## At1g07970 – Cytochrome B561, amino-terminal protein in Arabidopsis thaliana [AT1G07970]

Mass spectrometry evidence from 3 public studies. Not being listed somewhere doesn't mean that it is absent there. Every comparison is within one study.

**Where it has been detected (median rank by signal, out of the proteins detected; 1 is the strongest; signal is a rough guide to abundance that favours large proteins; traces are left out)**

• whole plant; #2800 of 4600 (1 study)
• seed; #5100 of 7800 (1 study)

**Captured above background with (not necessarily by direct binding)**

• streptavidin pull-downs of biotinylated proteins from 4-day-old Arabidopsis thaliana seedlings; PNET1-TurboID pull-down vs wild type: quantified only in PNET1-TurboID (n=2)